## Gallus gallus ETFDH – Electron transfer flavoprotein-ubiquinone oxidoreductase

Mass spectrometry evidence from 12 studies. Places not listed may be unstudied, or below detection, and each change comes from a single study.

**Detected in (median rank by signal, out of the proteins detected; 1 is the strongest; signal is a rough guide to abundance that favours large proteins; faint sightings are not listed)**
* liver [#270 of 3300 (2 studies, 250 to 280)]
* bursa of Fabricius (Gallus gallus with Reticuloendotheliosis virus) [#660 of 5600 (1 study)]
* skeletal muscle [#340 of 1000 (1 study)]
* embryonic fibroblasts [#590 of 2300 (1 study)]
* midbrain [#1200 of 5800 (1 study)]
* breast muscle [#570 of 1300 (1 study)]
* chondrogenic micromass culture [#1300 of 5900 (1 study)]
* DT40 cells [#1200 of 5100 (2 studies, 1200 to 1300)]
* brain [#1900 of 6300 (1 study)]

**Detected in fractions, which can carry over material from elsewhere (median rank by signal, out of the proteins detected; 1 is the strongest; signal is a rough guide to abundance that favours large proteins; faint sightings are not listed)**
* pectoralis major muscle, sarcoplasmic reticulum [#260 of 1700 (1 study)]

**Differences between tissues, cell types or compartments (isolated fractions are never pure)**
* migrasomes (trypsin) vs cell body, in Gallus gallus embryo cells: 2.6x higher (n=2)